Human RC-K8 B-cell lymphoma clones: ZNF217 knockout versus wild type [1-178 of 535]

ZNF217 is a zinc-finger protein that takes part in the LSD1–CoREST–HDAC histone-modifier complex, which removes active histone marks and silences genes. It is frequently mutated or deleted in primary mediastinal B-cell lymphoma. Here, CRISPR-Cas9 single-cell clones of the RC-K8 lymphoma line carrying truncating or null ZNF217 alleles were compared with clones from the same editing that kept an intact gene. Whole-cell lysates were measured by isobaric-tag proteomics.

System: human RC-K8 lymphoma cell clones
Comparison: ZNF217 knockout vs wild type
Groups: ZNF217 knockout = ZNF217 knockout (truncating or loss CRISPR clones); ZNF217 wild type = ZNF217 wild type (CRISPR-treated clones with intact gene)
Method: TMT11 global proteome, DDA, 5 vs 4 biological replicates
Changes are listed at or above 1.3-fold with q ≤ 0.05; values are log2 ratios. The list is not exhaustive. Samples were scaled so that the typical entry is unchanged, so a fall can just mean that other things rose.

Of 7826 proteins tested, 330 were higher and 205 lower in “ZNF217 knockout” than in “ZNF217 wild type”.

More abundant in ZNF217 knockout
CES1 – Liver carboxylesterase 1 [P23141] — +3.4, 5/5 agree
CYBB – NADPH oxidase 2 [P04839] — +3.2, 5/5 agree
FHIT – Bis(5'-adenosyl)-triphosphatase [P49789] — +3.0, 5/5 agree
CASP1 – Caspase-1 [P29466] — +2.9, 5/5 agree
SERPINB2 – Plasminogen activator inhibitor 2 [P05120] — +2.7, 5/5 agree
SH3GL2 – Endophilin-A1 [Q99962] — +2.4, 5/5 agree
ALDH1L1 – Cytosolic 10-formyltetrahydrofolate dehydrogenase [O75891] — +2.4, 5/5 agree
SYK – Tyrosine-protein kinase SYK [P43405] — +2.3, 5/5 agree
UBE2L6 – Ubiquitin/ISG15-conjugating enzyme E2 L6 [O14933] — +2.3, 5/5 agree
DGKG – Diacylglycerol kinase gamma [P49619] — +2.3, 5/5 agree
AMOT – Angiomotin [Q4VCS5] — +2.2, 5/5 agree
EPB41L2 – Band 4.1-like protein 2 [O43491] — +2.1, 5/5 agree
IDO1 – Indoleamine 2,3-dioxygenase 1 [P14902] — +1.9, 5/5 agree
THEMIS – Protein THEMIS [Q8N1K5] — +1.7, 5/5 agree
RASSF8 – Ras association domain-containing protein 8 [Q8NHQ8] — +1.7, 5/5 agree
TMOD2 – Tropomodulin-2 [Q9NZR1] — +1.7, 5/5 agree
QNG1 – Queuosine 5'-phosphate N-glycosylase/hydrolase [Q5T6V5] — +1.7, 5/5 agree
TRIM34 – E3 ubiquitin-protein ligase TRIM34 [Q9BYJ4] — +1.6, 5/5 agree
SH3D21 – SH3 domain-containing protein 21 [A4FU49] — +1.6, 5/5 agree
PRKCA – Protein kinase C alpha type [P17252] — +1.6, 5/5 agree
KYNU – Kynureninase [Q16719] — +1.6, 5/5 agree
PARP14 – Protein mono-ADP-ribosyltransferase PARP14 [Q460N5] — +1.6, 5/5 agree
ACAD11 – Acyl-CoA dehydrogenase family member 11 [Q709F0] — +1.6, 5/5 agree
CAV2 – Caveolin-2 [P51636] — +1.6, 5/5 agree
SLC18B1 – MFS-type transporter SLC18B1 [Q6NT16] — +1.5, 5/5 agree
SLC28A3 – Solute carrier family 28 member 3 [Q9HAS3] — +1.5, 5/5 agree
MYO3B – Myosin-IIIb [Q8WXR4] — +1.5, 5/5 agree
CLIC2 – Chloride intracellular channel protein 2 [O15247] — +1.5, 5/5 agree
IFIH1 – Interferon-induced helicase C domain-containing protein 1 [Q9BYX4] — +1.4, 5/5 agree
SERPINB10 – Serpin B10 [P48595] — +1.4, 5/5 agree
CASP10 – Caspase-10 [Q92851] — +1.4, 5/5 agree
ANK3 – Ankyrin-3 [Q12955] — +1.4, 5/5 agree
ABAT – 4-aminobutyrate aminotransferase, mitochondrial [P80404] — +1.3, 5/5 agree
CAV1 – Caveolin-1 [Q03135] — +1.3, 5/5 agree
TNFSF4 – Tumor necrosis factor ligand superfamily member 4 [P23510] — +1.3, 5/5 agree
CD82 – CD82 antigen [P27701] — +1.3, 5/5 agree
PECR – Peroxisomal trans-2-enoyl-CoA reductase [Q9BY49] — +1.3, 5/5 agree
SEMA7A – Semaphorin-7A [O75326] — +1.3, 5/5 agree
IL1RAP – Interleukin-1 receptor accessory protein [Q9NPH3] — +1.3, 5/5 agree
SP140 – Nuclear body protein SP140 [Q13342] — +1.3, 5/5 agree
HLA-DOB – HLA class II histocompatibility antigen, DO beta chain [P13765] — +1.3, 5/5 agree
LYSMD2 – LysM and putative peptidoglycan-binding domain-containing protein 2 [Q8IV50] — +1.2, 5/5 agree
MAGI2 – Membrane-associated guanylate kinase, WW and PDZ domain-containing protein 2 [Q86UL8] — +1.2, 5/5 agree
PLAU – Urokinase-type plasminogen activator [P00749] — +1.2, 5/5 agree
FRK – Tyrosine-protein kinase FRK [P42685] — +1.2, 5/5 agree
EHD4 – EH domain-containing protein 4 [Q9H223] — +1.2, 5/5 agree
KCTD1 – Potassium channel tetramerization domain containing 1 [A0A2U3U043] — +1.1, 5/5 agree
IDH1 – Isocitrate dehydrogenase [NADP] cytoplasmic [O75874] — +1.1, 5/5 agree
PAG1 – Phosphoprotein associated with glycosphingolipid-enriched microdomains 1 [Q9NWQ8] — +1.1, 5/5 agree
MAPRE2 – Microtubule-associated protein RP/EB family member 2 [Q15555] — +1.0, 5/5 agree
STK17B – Serine/threonine-protein kinase 17B [O94768] — +1.0, 5/5 agree
SAP30 – Histone deacetylase complex subunit SAP30 [O75446] — +1.0, 5/5 agree
GCA – Grancalcin [P28676] — +1.0, 5/5 agree
MFSD6 – Major facilitator superfamily domain-containing protein 6 [Q6ZSS7] — +1.0, 5/5 agree
GNG2 – Guanine nucleotide-binding protein G(I)/G(S)/G(O) subunit gamma-2 [P59768] — +1.0, 5/5 agree
SPATA18 – Mitochondria-eating protein [Q8TC71] — +1.0, 5/5 agree
NIPSNAP3A – Protein NipSnap homolog 3A [Q9UFN0] — +1.0, 5/5 agree
HAAO – 3-hydroxyanthranilate 3,4-dioxygenase [P46952] — +1.0, 5/5 agree
RRM2B – Ribonucleoside-diphosphate reductase subunit M2 B [Q7LG56] — +0.9, 5/5 agree
GLS – Glutaminase kidney isoform, mitochondrial [O94925] — +0.9, 5/5 agree
TSGA10 – Testis-specific gene 10 protein [Q9BZW7] — +0.9, 5/5 agree
BBX – HMG box transcription factor BBX [Q8WY36] — +0.9, 5/5 agree
ANKRD44 – Serine/threonine-protein phosphatase 6 regulatory ankyrin repeat subunit B [Q8N8A2] — +0.9, 5/5 agree
TEP1 – Telomerase protein component 1 [Q99973] — +0.9, 5/5 agree
RUFY3 – Protein RUFY3 [Q7L099] — +0.9, 5/5 agree
SLC27A1 – Long-chain fatty acid transport protein 1 [Q6PCB7] — +0.9, 5/5 agree
BDH1 – D-beta-hydroxybutyrate dehydrogenase, mitochondrial [Q02338] — +0.9, 5/5 agree
BAZ2B – Bromodomain adjacent to zinc finger domain protein 2B [Q9UIF8] — +0.9, 5/5 agree
CTSS – Cathepsin S [P25774] — +0.9, 5/5 agree
GCSAM – Germinal center-associated signaling and motility protein [Q8N6F7] — +0.9, 5/5 agree
DENND2B – DENN domain-containing protein 2B [P78524] — +0.9, 5/5 agree
CD86 – T-lymphocyte activation antigen CD86 [P42081] — +0.9, 5/5 agree
CROT – Peroxisomal carnitine O-octanoyltransferase [Q9UKG9] — +0.9, 5/5 agree
TMEM154 – Transmembrane protein 154 [Q6P9G4] — +0.9, 5/5 agree
TESK2 – Dual specificity testis-specific protein kinase 2 [Q96S53] — +0.9, 5/5 agree
LANCL1 – Glutathione S-transferase LANCL1 [O43813] — +0.9, 5/5 agree
SHTN1 – Shootin-1 [A0MZ66] — +0.9, 5/5 agree
RIPK2 – Receptor-interacting serine/threonine-protein kinase 2 [O43353] — +0.9, 5/5 agree
LILRB1 – Leukocyte immunoglobulin-like receptor subfamily B member 1 [Q8NHL6] — +0.8, 5/5 agree
DNAJB2 – DnaJ homolog subfamily B member 2 [P25686] — +0.8, 5/5 agree
COBLL1 – Cordon-bleu protein-like 1 [Q53SF7] — +0.8, 5/5 agree
NCALD – Neurocalcin-delta [P61601] — +0.8, 5/5 agree
TANK – TRAF family member-associated NF-kappa-B activator [Q92844] — +0.8, 5/5 agree
IL18R1 – Interleukin-18 receptor 1 [Q13478] — +0.8, 5/5 agree
FDXR – NADPH:adrenodoxin oxidoreductase, mitochondrial [P22570] — +0.8, 5/5 agree
BCS1L – Mitochondrial chaperone BCS1 [Q9Y276] — +0.8, 5/5 agree
KIFAP3 – Kinesin-associated protein 3 [Q92845] — +0.8, 5/5 agree
FASTKD1 – FAST kinase domain-containing protein 1, mitochondrial [Q53R41] — +0.8, 5/5 agree
PPM1H – Protein phosphatase 1H [Q9ULR3] — +0.8, 5/5 agree

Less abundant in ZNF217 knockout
PALM2AKAP2 – PALM2-AKAP2 fusion protein [Q9Y2D5] — -1.7, 4/5 agree
IQGAP2 – Ras GTPase-activating-like protein IQGAP2 [Q13576] — -1.7, 5/5 agree
CBFA2T3 – Protein CBFA2T3 [O75081] — -1.7, 5/5 agree
AICDA – Single-stranded DNA cytosine deaminase [Q9GZX7] — -1.6, 5/5 agree
SIVA1 – Apoptosis regulatory protein Siva [O15304] — -1.6, 5/5 agree
PRKAR2B – cAMP-dependent protein kinase type II-beta regulatory subunit [P31323] — -1.6, 5/5 agree
TNFRSF18 – Tumor necrosis factor receptor superfamily member 18 [Q9Y5U5] — -1.5, 5/5 agree
GNE – Bifunctional UDP-N-acetylglucosamine 2-epimerase/N-acetylmannosamine kinase [Q9Y223] — -1.5, 5/5 agree
ITGAL – Integrin alpha-L [P20701] — -1.4, 5/5 agree
PODXL – Podocalyxin [O00592] — -1.4, 5/5 agree
LSM14B – Protein LSM14 homolog B [Q9BX40] — -1.4, 5/5 agree
DTX1 – E3 ubiquitin-protein ligase DTX1 [Q86Y01] — -1.3, 5/5 agree
ZNF217 – Zinc finger protein 217 [O75362] — -1.3, 5/5 agree
SLC39A14 – Metal cation symporter ZIP14 [Q15043] — -1.3, 5/5 agree
CSRP2 – Cysteine and glycine-rich protein 2 [Q16527] — -1.3, 5/5 agree
BHLHA15 – Class A basic helix-loop-helix protein 15 [Q7RTS1] — -1.3, 5/5 agree
STK39 – STE20/SPS1-related proline-alanine-rich protein kinase [Q9UEW8] — -1.2, 5/5 agree
PBK – Lymphokine-activated killer T-cell-originated protein kinase [Q96KB5] — -1.2, 5/5 agree
SLCO4A1 – Solute carrier organic anion transporter family member 4A1 [Q96BD0] — -1.2, 5/5 agree
RNFT2 – E3 ubiquitin-protein ligase RNFT2 [Q96EX2] — -1.2, 5/5 agree
CRYZ – Quinone oxidoreductase [Q08257] — -1.2, 5/5 agree
CPNE2 – Copine-2 [Q96FN4] — -1.2, 5/5 agree
CDCA2 – Cell division cycle-associated protein 2 [Q69YH5] — -1.2, 5/5 agree
CD79B – B-cell antigen receptor complex-associated protein beta chain [P40259] — -1.2, 5/5 agree
ORC6 – Origin recognition complex subunit 6 [Q9Y5N6] — -1.1, 5/5 agree
HMGB3 – High mobility group protein B3 [O15347] — -1.1, 5/5 agree
TOX2 – TOX high mobility group box family member 2 [Q96NM4] — -1.0, 5/5 agree
TCF7 – Transcription factor 7 [P36402] — -1.0, 5/5 agree
AURKA – Aurora kinase A [O14965] — -1.0, 5/5 agree
ENTPD4 – Ectonucleoside triphosphate diphosphohydrolase 4 [Q9Y227] — -1.0, 5/5 agree
GLG1 – Golgi apparatus protein 1 [Q92896] — -1.0, 5/5 agree
NUCB2 – Nucleobindin-2 [P80303] — -1.0, 5/5 agree
SLC26A6 – Solute carrier family 26 member 6 [Q9BXS9] — -1.0, 5/5 agree
PPP2CB – Serine/threonine-protein phosphatase 2A catalytic subunit beta isoform [P62714] — -1.0, 5/5 agree
BPNT2 – Golgi-resident adenosine 3',5'-bisphosphate 3'-phosphatase [Q9NX62] — -1.0, 5/5 agree
H1-6 – Histone H1t [P22492] — -0.9, 5/5 agree
SKA2 – Spindle and kinetochore-associated protein 2 [Q8WVK7] — -0.9, 5/5 agree
GTSE1 – G2 and S phase-expressed protein 1 [Q9NYZ3] — -0.9, 5/5 agree
EIF4ENIF1 – Eukaryotic translation initiation factor 4E transporter [Q9NRA8] — -0.9, 5/5 agree
TMEM165 – Putative divalent cation/proton antiporter TMEM165 [Q9HC07] — -0.9, 5/5 agree
ZNF93 – Zinc finger protein 93 [P35789] — -0.9, 5/5 agree
ZNF100 – Zinc finger protein 100 [Q8IYN0] — -0.9, 5/5 agree
UHRF1 – E3 ubiquitin-protein ligase UHRF1 [Q96T88] — -0.9, 5/5 agree
SREBF1 – Sterol regulatory element-binding protein 1 [P36956] — -0.9, 5/5 agree
CCDC134 – Coiled-coil domain-containing protein 134 [Q9H6E4] — -0.9, 5/5 agree
RTEL1 – Regulator of telomere elongation helicase 1 [Q9NZ71] — -0.9, 5/5 agree
KNSTRN – Small kinetochore-associated protein [Q9Y448] — -0.9, 5/5 agree
PXN – Paxillin [P49023] — -0.9, 5/5 agree
SCARB1 – Scavenger receptor class B member 1 [Q8WTV0] — -0.9, 5/5 agree
WRN – Bifunctional 3'-5' exonuclease/ATP-dependent helicase WRN [Q14191] — -0.9, 5/5 agree
BIRC5 – Baculoviral IAP repeat-containing protein 5 [O15392] — -0.8, 5/5 agree
QSOX2 – Sulfhydryl oxidase 2 [Q6ZRP7] — -0.8, 5/5 agree
GLUL – Glutamine synthetase [P15104] — -0.8, 5/5 agree
KIAA1143 – Uncharacterized protein KIAA1143 [Q96AT1] — -0.8, 5/5 agree
MYBL2 – Myb-related protein B [P10244] — -0.8, 5/5 agree
RANBP1 – Ran-specific GTPase-activating protein [P43487] — -0.8, 5/5 agree
ESCO2 – N-acetyltransferase ESCO2 [Q56NI9] — -0.8, 5/5 agree
PLXNA1 – Plexin-A1 [Q9UIW2] — -0.8, 5/5 agree
TOP2A – DNA topoisomerase 2-alpha [P11388] — -0.8, 5/5 agree
TMED4 – Transmembrane emp24 domain-containing protein 4 [Q7Z7H5] — -0.8, 5/5 agree
FAM76A – Protein FAM76A [Q8TAV0] — -0.8, 5/5 agree
NUCB1 – Nucleobindin-1 [Q02818] — -0.8, 5/5 agree
ZNF124 – Zinc finger protein 124 [Q15973] — -0.8, 5/5 agree
CBX3 – Chromobox protein homolog 3 [Q13185] — -0.8, 5/5 agree
ZBED4 – Zinc finger BED domain-containing protein 4 [O75132] — -0.8, 5/5 agree
CCDC25 – Coiled-coil domain-containing protein 25 [Q86WR0] — -0.8, 5/5 agree
CCDC106 – Coiled-coil domain-containing protein 106 [Q9BWC9] — -0.8, 5/5 agree
GOLM1 – Golgi membrane protein 1 [Q8NBJ4] — -0.8, 5/5 agree
ERCC6L – DNA excision repair protein ERCC-6-like [Q2NKX8] — -0.7, 5/5 agree
ZNF195 – Zinc finger protein 195 [O14628] — -0.7, 5/5 agree
MIS18A – Protein Mis18-alpha [Q9NYP9] — -0.7, 5/5 agree
RRM1 – Ribonucleoside-diphosphate reductase large subunit [P23921] — -0.7, 5/5 agree
PLIN2 – Perilipin-2 [Q99541] — -0.7, 5/5 agree
NUP50 – Nuclear pore complex protein Nup50 [Q9UKX7] — -0.7, 5/5 agree
CDC20 – Cell division cycle protein 20 homolog [Q12834] — -0.7, 5/5 agree
CENPM – Centromere protein M [Q9NSP4] — -0.7, 5/5 agree
CHMP7 – Charged multivesicular body protein 7 [Q8WUX9] — -0.7, 5/5 agree
SLC39A8 – Metal cation symporter ZIP8 [Q9C0K1] — -0.7, 5/5 agree
CCNB1 – G2/mitotic-specific cyclin-B1 [P14635] — -0.7, 5/5 agree
DLGAP5 – Disks large-associated protein 5 [Q15398] — -0.7, 5/5 agree
GKAP1 – G kinase-anchoring protein 1 [Q5VSY0] — -0.7, 5/5 agree
GTF2E2 – Transcription initiation factor IIE subunit beta [P29084] — -0.7, 5/5 agree
LAT2 – Linker for activation of T-cells family member 2 [Q9GZY6] — -0.7, 5/5 agree
PINX1 – PIN2/TERF1-interacting telomerase inhibitor 1 [Q96BK5] — -0.7, 5/5 agree
CGAS – Cyclic GMP-AMP synthase [Q8N884] — -0.7, 5/5 agree
SDF4 – 45 kDa calcium-binding protein [Q9BRK5] — -0.7, 5/5 agree
PCM1 – Pericentriolar material 1 protein [Q15154] — -0.7, 5/5 agree
HPDL – 4-hydroxyphenylpyruvate dioxygenase-like protein [Q96IR7] — -0.7, 5/5 agree
H2AC21 – Histone H2A type 2-B [Q8IUE6] — -0.7, 5/5 agree

Interferon-inducible proteins rise in the knockout clones, among them UBE2L6, PARP14, IFIH1, TRIM34, CASP1, IDO1 and kynureninase. The B-cell receptor component CD79B and the germinal-centre enzyme AICDA fall, along with mitotic proteins such as AURKA, BIRC5 and PBK, and ZNF217 itself is lower. Each replicate is a separately derived clone, so some differences may reflect clone-to-clone variation rather than loss of ZNF217 alone.